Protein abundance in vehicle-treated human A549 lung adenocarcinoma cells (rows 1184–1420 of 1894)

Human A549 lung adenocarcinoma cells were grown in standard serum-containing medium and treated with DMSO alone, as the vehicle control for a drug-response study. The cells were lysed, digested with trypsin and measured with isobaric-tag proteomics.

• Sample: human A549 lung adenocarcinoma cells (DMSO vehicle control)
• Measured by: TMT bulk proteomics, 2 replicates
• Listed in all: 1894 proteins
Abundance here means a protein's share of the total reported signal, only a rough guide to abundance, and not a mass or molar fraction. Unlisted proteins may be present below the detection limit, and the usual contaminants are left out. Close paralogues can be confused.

1184. Ubiquitin carboxyl-terminal hydrolase 7 (USP7) — 95 ppm
1185. Carboxymethylenebutenolidase homolog (CMBL) — 94 ppm
1186. Jupiter microtubule associated homolog 2 (JPT2) — 94 ppm
1187. La-related protein 1 (LARP1) — 93 ppm, detected in 1 of 2
1188. ATPase GET3 (GET3) — 93 ppm
1189. Pre-mRNA-processing factor 6 (PRPF6) — 93 ppm
1190. SH3 domain-containing kinase-binding protein 1 (SH3KBP1) — 93 ppm
1191. Alpha-ketoglutarate dehydrogenase component 4 (KGD4) — 93 ppm
1192. Mitotic checkpoint protein BUB3 (BUB3) — 93 ppm
1193. Pyrroline-5-carboxylate reductase 1, mitochondrial (PYCR1) — 93 ppm
1194. Translocon-associated protein subunit alpha (SSR1) — 92 ppm
1195. TIP41-like protein (TIPRL) — 92 ppm
1196. Tricarboxylate transport protein, mitochondrial (SLC25A1) — 92 ppm
1197. Exportin-7 (XPO7) — 92 ppm
1198. SRA stem-loop-interacting RNA-binding protein, mitochondrial (SLIRP) — 92 ppm, detected in 1 of 2
1199. Catenin alpha-2 (CTNNA2) — 92 ppm, detected in 1 of 2
1200. GTPase KRas (KRAS) — 91 ppm
1201. NADH dehydrogenase [ubiquinone] 1 beta subcomplex subunit 3 (NDUFB3) — 91 ppm
1202. Cysteine--tRNA ligase, cytoplasmic (CARS1) — 91 ppm
1203. Profilin-2 (PFN2) — 91 ppm
1204. Eukaryotic initiation factor 4A-II (EIF4A2) — 90 ppm
1205. Charged multivesicular body protein 4b (CHMP4B) — 90 ppm
1206. Anamorsin (CIAPIN1) — 90 ppm
1207. Cytochrome b-c1 complex subunit 9 (UQCR10) — 90 ppm
1208. Isocitrate dehydrogenase [NAD] subunit beta, mitochondrial (IDH3B) — 90 ppm
1209. Ubiquilin-1 (UBQLN1) — 90 ppm
1210. Nucleolysin TIAR (TIAL1) — 90 ppm
1211. 3-ketoacyl-CoA thiolase, mitochondrial (ACAA2) — 90 ppm
1212. Histone H2A type 2-B (H2AC21) — 89 ppm
1213. Ribosome production factor 2 homolog (RPF2) — 89 ppm
1214. SWI/SNF-related matrix-associated actin-dependent regulator of chromatin subfamily A member 5 (SMARCA5) — 89 ppm
1215. Cysteine-rich protein 2 (CRIP2) — 88 ppm
1216. DnaJ homolog subfamily C member 9 (DNAJC9) — 88 ppm
1217. Serine/threonine-protein phosphatase PP1-alpha catalytic subunit (PPP1CA) — 88 ppm
1218. Ubiquitin-like modifier-activating enzyme 6 (UBA6) — 88 ppm
1219. 3-mercaptopyruvate sulfurtransferase (MPST) — 88 ppm
1220. Alpha-2-macroglobulin receptor-associated protein (LRPAP1) — 88 ppm
1221. NADH dehydrogenase [ubiquinone] iron-sulfur protein 6, mitochondrial (NDUFS6) — 87 ppm
1222. Glycerol-3-phosphate dehydrogenase, mitochondrial (GPD2) — 87 ppm
1223. Medium-chain specific acyl-CoA dehydrogenase, mitochondrial (ACADM) — 87 ppm
1224. E3 ubiquitin-protein ligase HUWE1 (HUWE1) — 86 ppm
1225. Cytoplasmic dynein 1 intermediate chain 2 (DYNC1I2) — 86 ppm
1226. NADH dehydrogenase [ubiquinone] iron-sulfur protein 2, mitochondrial (NDUFS2) — 86 ppm
1227. Signal peptidase complex subunit 2 (SPCS2) — 85 ppm
1228. All-trans-retinol 13,14-reductase (RETSAT) — 85 ppm
1229. Prolyl endopeptidase (PREP) — 85 ppm
1230. Cytoplasmic dynein 1 light intermediate chain 2 (DYNC1LI2) — 85 ppm
1231. Septin-11 (SEPTIN11) — 85 ppm
1232. Sorting nexin-3 (SNX3) — 84 ppm
1233. ER membrane protein complex subunit 1 (EMC1) — 84 ppm
1234. Sterol-4-alpha-carboxylate 3-dehydrogenase, decarboxylating (NSDHL) — 84 ppm
1235. Exosome complex component 10 (EXOSC10) — 83 ppm
1236. Cytoplasmic dynein 1 light intermediate chain 1 (DYNC1LI1) — 83 ppm
1237. Ras-related protein Rab-6B (RAB6B) — 83 ppm
1238. Receptor expression-enhancing protein 5 (REEP5) — 83 ppm
1239. Large proline-rich protein BAG6 (BAG6) — 83 ppm
1240. Zinc finger CCCH domain-containing protein 15 (ZC3H15) — 83 ppm
1241. Macrophage migration inhibitory factor (MIF) — 82 ppm
1242. Heme oxygenase 2 (HMOX2) — 82 ppm
1243. Protein HEXIM1 (HEXIM1) — 82 ppm
1244. Protein transport protein Sec24C (SEC24C) — 82 ppm
1245. Glutathione peroxidase 1 (GPX1) — 82 ppm
1246. Exportin-5 (XPO5) — 82 ppm
1247. Succinate dehydrogenase [ubiquinone] iron-sulfur subunit, mitochondrial (SDHB) — 82 ppm
1248. NADH dehydrogenase [ubiquinone] 1 beta subcomplex subunit 4 (NDUFB4) — 82 ppm
1249. DNA damage-binding protein 2 (DDB2) — 82 ppm
1250. Ras-related protein R-Ras (RRAS) — 82 ppm
1251. Constitutive coactivator of PPAR-gamma-like protein 1 (FAM120A) — 82 ppm
1252. cAMP-dependent protein kinase catalytic subunit alpha (PRKACA) — 81 ppm
1253. Translation initiation factor eIF2B subunit alpha (EIF2B1) — 81 ppm
1254. ATP synthase F(0) complex subunit k, mitochondrial (ATP5MK) — 81 ppm
1255. Protein phosphatase 1 regulatory subunit 12A (PPP1R12A) — 81 ppm
1256. Transmembrane protein 205 (TMEM205) — 81 ppm
1257. U1 small nuclear ribonucleoprotein C (SNRPC) — 81 ppm
1258. Small ribosomal subunit protein eS28 (RPS28) — 81 ppm
1259. COP9 signalosome complex subunit 6 (COPS6) — 81 ppm
1260. Nuclear transport factor 2 (NUTF2) — 80 ppm
1261. COP9 signalosome complex subunit 1 (GPS1) — 80 ppm
1262. Pyrroline-5-carboxylate reductase 2 (PYCR2) — 80 ppm
1263. Prefoldin subunit 6 (PFDN6) — 80 ppm
1264. Voltage-gated monoatomic cation channel TMEM109 (TMEM109) — 80 ppm
1265. Splicing factor 3A subunit 2 (SF3A2) — 80 ppm
1266. 2-oxoglutarate dehydrogenase complex component E1 (OGDH) — 80 ppm
1267. Enoyl-CoA delta isomerase 1, mitochondrial (ECI1) — 80 ppm
1268. Calcium-regulated heat-stable protein 1 (CARHSP1) — 79 ppm
1269. Dipeptidyl peptidase 1 (CTSC) — 79 ppm
1270. GTP-binding protein Rheb (RHEB) — 79 ppm
1271. Insulin-degrading enzyme (IDE) — 79 ppm
1272. Serpin B6 (SERPINB6) — 79 ppm
1273. Clathrin interactor 1 (CLINT1) — 79 ppm
1274. NADH dehydrogenase [ubiquinone] iron-sulfur protein 4, mitochondrial (NDUFS4) — 79 ppm
1275. eIF5-mimic protein 1 (BZW2) — 78 ppm
1276. Metaxin-2 (MTX2) — 78 ppm, detected in 1 of 2
1277. ADP-ribosylation factor-like protein 2 (ARL2) — 78 ppm
1278. Vacuolar protein sorting-associated protein 26A (VPS26A) — 78 ppm
1279. Superkiller complex protein 8 (SKIC8) — 77 ppm
1280. Mitochondrial import inner membrane translocase subunit Tim9 (TIMM9) — 77 ppm
1281. Thioredoxin-like protein 1 (TXNL1) — 77 ppm
1282. Protein-L-isoaspartate(D-aspartate) O-methyltransferase (PCMT1) — 77 ppm
1283. DNA polymerase epsilon subunit 3 (POLE3) — 77 ppm, detected in 1 of 2
1284. Procollagen galactosyltransferase 1 (COLGALT1) — 76 ppm
1285. Leukocyte surface antigen CD47 (CD47) — 76 ppm
1286. Twinfilin-1 (TWF1) — 76 ppm
1287. Multidrug resistance-associated protein 1 (ABCC1) — 76 ppm
1288. Transmembrane emp24 domain-containing protein 9 (TMED9) — 75 ppm
1289. Carbonic anhydrase 12 (CA12) — 75 ppm
1290. Coatomer subunit epsilon (COPE) — 75 ppm
1291. Proline-, glutamic acid- and leucine-rich protein 1 (PELP1) — 75 ppm
1292. Inosine triphosphate pyrophosphatase (ITPA) — 75 ppm
1293. Ribosomal protein uL30-like (RPL7L1) — 75 ppm
1294. Membrane-associated progesterone receptor component 1 (PGRMC1) — 74 ppm
1295. 26S proteasome non-ATPase regulatory subunit 10 (PSMD10) — 74 ppm
1296. NADH dehydrogenase [ubiquinone] 1 alpha subcomplex subunit 9, mitochondrial (NDUFA9) — 74 ppm
1297. Multifunctional procollagen lysine hydroxylase and glycosyltransferase LH3 (PLOD3) — 74 ppm
1298. Ras suppressor protein 1 (RSU1) — 74 ppm
1299. RNA-binding Raly-like protein (RALYL) — 74 ppm
1300. Nitric oxide synthase-interacting protein (NOSIP) — 74 ppm
1301. AP-2 complex subunit alpha-1 (AP2A1) — 74 ppm
1302. Tropomodulin-2 (TMOD2) — 73 ppm, detected in 1 of 2
1303. 1,4-alpha-glucan-branching enzyme (GBE1) — 73 ppm
1304. Paraspeckle component 1 (PSPC1) — 73 ppm
1305. GDP-fucose protein O-fucosyltransferase 1 (POFUT1) — 73 ppm
1306. Sorbitol dehydrogenase (SORD) — 73 ppm
1307. Prostaglandin E synthase 2 (PTGES2) — 73 ppm
1308. dCTP pyrophosphatase 1 (DCTPP1) — 73 ppm
1309. Ran-binding protein 3 (RANBP3) — 72 ppm
1310. CDGSH iron-sulfur domain-containing protein 1 (CISD1) — 72 ppm
1311. Fructose-bisphosphate aldolase C (ALDOC) — 72 ppm
1312. POTE ankyrin domain family member J (POTEJ) — 71 ppm
1313. Glutamine--fructose-6-phosphate aminotransferase [isomerizing] 2 (GFPT2) — 71 ppm
1314. Elongation factor Ts, mitochondrial (TSFM) — 71 ppm
1315. Isocitrate dehydrogenase [NAD] subunit gamma, mitochondrial (IDH3G) — 71 ppm
1316. Syntenin-1 (SDCBP) — 71 ppm
1317. 6-phosphogluconolactonase (PGLS) — 71 ppm
1318. E3 ubiquitin-protein ligase UBR4 (UBR4) — 70 ppm
1319. Protein S100-P (S100P) — 70 ppm
1320. Cleavage and polyadenylation specificity factor subunit 7 (CPSF7) — 70 ppm
1321. Inhibitor of nuclear factor kappa-B kinase-interacting protein (IKBIP) — 70 ppm
1322. Caveolae-associated protein 2 (CAVIN2) — 70 ppm
1323. Ribosome-recycling factor, mitochondrial (MRRF) — 70 ppm
1324. Small ribosomal subunit protein mS29 (DAP3) — 69 ppm
1325. Annexin A3 (ANXA3) — 69 ppm
1326. LIM and cysteine-rich domains protein 1 (LMCD1) — 68 ppm
1327. 26S proteasome non-ATPase regulatory subunit 9 (PSMD9) — 68 ppm
1328. Protein RRP5 homolog (PDCD11) — 68 ppm
1329. Tyrosine--tRNA ligase, mitochondrial (YARS2) — 68 ppm
1330. HLA class II histocompatibility antigen, DR alpha chain (HLA-DRA) — 67 ppm
1331. Gem-associated protein 5 (GEMIN5) — 67 ppm
1332. Synaptobrevin homolog YKT6 (YKT6) — 67 ppm
1333. Transmembrane protein 33 (TMEM33) — 67 ppm
1334. Sorting nexin-5 (SNX5) — 66 ppm
1335. Sterol O-acyltransferase 1 (SOAT1) — 66 ppm
1336. AP-1 complex subunit mu-1 (AP1M1) — 66 ppm
1337. NADH dehydrogenase [ubiquinone] flavoprotein 2, mitochondrial (NDUFV2) — 66 ppm
1338. Nucleoplasmin-3 (NPM3) — 66 ppm
1339. Ephrin type-A receptor 2 (EPHA2) — 66 ppm
1340. NADH dehydrogenase [ubiquinone] iron-sulfur protein 3, mitochondrial (NDUFS3) — 66 ppm
1341. Mitochondrial import receptor subunit TOM34 (TOMM34) — 66 ppm, detected in 1 of 2
1342. Adapter SH3BGRL (SH3BGRL) — 66 ppm
1343. Nestin (NES) — 66 ppm
1344. Secretory carrier-associated membrane protein 1 (SCAMP1) — 65 ppm
1345. Cytochrome c oxidase subunit 7A2-like, mitochondrial (COX7A2L) — 65 ppm
1346. Cancer-related nucleoside-triphosphatase (NTPCR) — 65 ppm, detected in 1 of 2
1347. ADP-ribosylation factor GTPase-activating protein 1 (ARFGAP1) — 65 ppm
1348. WD repeat-containing protein 43 (WDR43) — 65 ppm
1349. Golgi resident protein GCP60 (ACBD3) — 65 ppm
1350. U3 small nucleolar RNA-associated protein NOL7 (NOL7) — 65 ppm
1351. Adapter molecule crk (CRK) — 65 ppm
1352. BAG family molecular chaperone regulator 2 (BAG2) — 65 ppm
1353. Proto-oncogene tyrosine-protein kinase Src (SRC) — 64 ppm
1354. Peptidyl-prolyl cis-trans isomerase NIMA-interacting 4 (PIN4) — 64 ppm
1355. Protein S100-A16 (S100A16) — 64 ppm
1356. Probable ATP-dependent RNA helicase DDX23 (DDX23) — 64 ppm
1357. Carnitine O-palmitoyltransferase 1, liver isoform (CPT1A) — 63 ppm
1358. Spermidine synthase (SRM) — 63 ppm
1359. Pescadillo homolog (PES1) — 63 ppm
1360. Importin subunit alpha-3 (KPNA4) — 63 ppm
1361. Protein transport protein Sec23A (SEC23A) — 63 ppm
1362. Peptidyl-prolyl cis-trans isomerase FKBP9 (FKBP9) — 63 ppm
1363. Lysosome-associated membrane glycoprotein 2 (LAMP2) — 63 ppm
1364. Transcriptional activator protein Pur-alpha (PURA) — 63 ppm
1365. Protein kinase C and casein kinase substrate in neurons protein 2 (PACSIN2) — 62 ppm
1366. Sec1 family domain-containing protein 1 (SCFD1) — 62 ppm
1367. H/ACA ribonucleoprotein complex subunit 2 (NHP2) — 62 ppm
1368. Serine/threonine-protein phosphatase 2A catalytic subunit alpha isoform (PPP2CA) — 62 ppm
1369. Elongation factor G, mitochondrial (GFM1) — 62 ppm, detected in 1 of 2
1370. cAMP-dependent protein kinase type I-alpha regulatory subunit (PRKAR1A) — 62 ppm, detected in 1 of 2
1371. Histone deacetylase 1 (HDAC1) — 62 ppm
1372. Ubiquitin carboxyl-terminal hydrolase 39 (USP39) — 61 ppm
1373. Tripartite motif-containing protein 16 (TRIM16) — 61 ppm
1374. Guanine nucleotide-binding protein G(i) subunit alpha-2 (GNAI2) — 61 ppm
1375. Dynein light chain 2, cytoplasmic (DYNLL2) — 61 ppm
1376. Prefoldin subunit 4 (PFDN4) — 61 ppm, detected in 1 of 2
1377. Sorting nexin-12 (SNX12) — 61 ppm
1378. Procollagen-lysine,2-oxoglutarate 5-dioxygenase 1 (PLOD1) — 61 ppm
1379. Acyl-coenzyme A thioesterase 1 (ACOT1) — 61 ppm
1380. Protein MIX23 (MIX23) — 60 ppm
1381. MKI67 FHA domain-interacting nucleolar phosphoprotein (NIFK) — 60 ppm
1382. V-type proton ATPase subunit d 1 (ATP6V0D1) — 59 ppm
1383. Galactokinase (GALK1) — 59 ppm
1384. Structural maintenance of chromosomes protein 3 (SMC3) — 59 ppm
1385. Dolichyl-diphosphooligosaccharide--protein glycosyltransferase subunit DAD1 (DAD1) — 59 ppm, detected in 1 of 2
1386. Intercellular adhesion molecule 1 (ICAM1) — 59 ppm
1387. Sideroflexin-3 (SFXN3) — 59 ppm
1388. Epidermal growth factor receptor (EGFR) — 59 ppm
1389. Programmed cell death protein 6 (PDCD6) — 59 ppm
1390. Ubiquitin carboxyl-terminal hydrolase isozyme L5 (UCHL5) — 58 ppm
1391. Ribosomal RNA small subunit methyltransferase NEP1 (EMG1) — 58 ppm
1392. Dynactin subunit 1 (DCTN1) — 58 ppm
1393. Glycine cleavage system H protein, mitochondrial (GCSH) — 58 ppm
1394. CYFIP-related Rac1 interactor B (CYRIB) — 58 ppm
1395. Neutral cholesterol ester hydrolase 1 (NCEH1) — 58 ppm
1396. Rho guanine nucleotide exchange factor 1 (ARHGEF1) — 58 ppm
1397. Phosphatidylinositol-binding clathrin assembly protein (PICALM) — 58 ppm
1398. THO complex subunit 2 (THOC2) — 58 ppm
1399. WD repeat-containing protein 5 (WDR5) — 57 ppm
1400. Dipeptidyl peptidase 3 (DPP3) — 57 ppm
1401. Calponin-2 (CNN2) — 57 ppm
1402. CCAAT/enhancer-binding protein zeta (CEBPZ) — 57 ppm
1403. Signal peptidase complex subunit 3 (SPCS3) — 57 ppm
1404. Hepatoma-derived growth factor-related protein 2 (HDGFL2) — 57 ppm
1405. Tubulin beta-4A chain (TUBB4A) — 57 ppm
1406. Serine/threonine-protein phosphatase PP1-beta catalytic subunit (PPP1CB) — 57 ppm
1407. Transmembrane emp24 domain-containing protein 2 (TMED2) — 57 ppm
1408. Ubiquitin-conjugating enzyme E2 variant 2 (UBE2V2) — 57 ppm
1409. BOS complex subunit NCLN (NCLN) — 56 ppm
1410. Heterogeneous nuclear ribonucleoprotein H2 (HNRNPH2) — 56 ppm
1411. Charged multivesicular body protein 2b (CHMP2B) — 56 ppm
1412. Testin (TES) — 56 ppm
1413. NADH dehydrogenase [ubiquinone] 1 alpha subcomplex subunit 12 (NDUFA12) — 56 ppm
1414. Ras-related protein Rap-2b (RAP2B) — 56 ppm
1415. N-alpha-acetyltransferase 50 (NAA50) — 55 ppm, detected in 1 of 2
1416. Replication factor C subunit 3 (RFC3) — 55 ppm
1417. Protein flightless-1 homolog (FLII) — 55 ppm
1418. Glutathione S-transferase LANCL1 (LANCL1) — 55 ppm
1419. Tetratricopeptide repeat protein 1 (TTC1) — 54 ppm
1420. Ribosomal biogenesis protein LAS1L (LAS1L) — 54 ppm